**PfRipr-HA immunoprecipitation from Plasmodium falciparum 3D7 schizonts without crosslinker**

PfRipr (PfRh5-interacting protein) is a large cysteine-rich Plasmodium falciparum protein. It joins PfRh5 and CyRPA in the RCR complex that is required for merozoite invasion of red blood cells. HA-tagged PfRipr was pulled down from saponin-treated schizont extracts with anti-HA agarose. Untagged 3D7 parasites served as the background control.

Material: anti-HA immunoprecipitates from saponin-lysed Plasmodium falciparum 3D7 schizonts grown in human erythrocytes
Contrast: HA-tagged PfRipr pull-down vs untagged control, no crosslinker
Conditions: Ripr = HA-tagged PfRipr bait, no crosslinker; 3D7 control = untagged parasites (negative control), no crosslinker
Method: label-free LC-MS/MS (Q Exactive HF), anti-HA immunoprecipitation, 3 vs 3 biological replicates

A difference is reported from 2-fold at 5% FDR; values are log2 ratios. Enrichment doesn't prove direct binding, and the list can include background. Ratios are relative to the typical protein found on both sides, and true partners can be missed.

Of 368 proteins compared, 1 was enriched.

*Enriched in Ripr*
Rh5-interacting protein (RIPR): +8.2, 3/3 agree.

Apart from the PfRipr bait itself, little is specifically enriched without crosslinking, so weaker partners of the complex may not survive this native pull-down.